Title: psd, Phosphatidylserine decarboxylase proenzyme, Pseudomonas aeruginosa [Q9HUK8]

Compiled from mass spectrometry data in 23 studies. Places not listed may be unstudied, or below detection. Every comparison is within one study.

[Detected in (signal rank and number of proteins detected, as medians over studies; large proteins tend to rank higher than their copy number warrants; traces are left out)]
• pellicle biofilm	rank 310 of 1800 (1 study)
• cultured cells (Pseudomonas aeruginosa with Pseudomonas phage WCHPA-P1)	rank 430 of 3400 (1 study)
• cultured cells (Pseudomonas aeruginosa with Pseudomonas phage phiKZ)	rank 680 of 3000 (2 studies, 560 to 800)
• cultured cells	rank 900 of 2700 (17 studies, middle half 780 to 1300)
• intracellular in epithelial cells (Pseudomonas aeruginosa with Homo sapiens)	rank 1200 of 4200 (1 study)

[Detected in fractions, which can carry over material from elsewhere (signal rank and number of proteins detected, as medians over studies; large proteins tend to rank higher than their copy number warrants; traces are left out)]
• cultured cells, membranes	rank 500 of 3600 (1 study)
• cultured cells, soluble fraction	rank 560 of 2200 (1 study)

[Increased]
• Pseudomonas aeruginosa clinical isolate LESB58 grown in cation-adjusted Mueller-Hinton broth | carbenicillin (4 h) vs untreated 4 h control | 2.1-fold (n=4)
• Pseudomonas aeruginosa cultured in LB medium to early stationary phase | oxaborole-resistant mutant 5 vs wild type | 1.7-fold (n=4)
• Pseudomonas aeruginosa cultured in LB medium to early stationary phase | oxaborole-resistant mutant 7 vs wild type | 1.6-fold (n=4)
• Pseudomonas aeruginosa cultured in LB medium to early stationary phase | oxaborole-resistant mutant 10 vs wild type | 1.8-fold (n=4)
• Pseudomonas aeruginosa cultured in LB medium to early stationary phase | oxaborole-resistant mutant 11 vs wild type | 1.7-fold (n=4)
• Pseudomonas aeruginosa PA14 liquid cultures | 3 h vs 1 h of growth | 1.6-fold (n=4)

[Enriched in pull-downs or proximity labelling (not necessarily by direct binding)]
• total lysate of Pseudomonas aeruginosa PAO1 | CyC32yne probe pull-down vs DMSO control pull-down | 3.3-fold (n=3)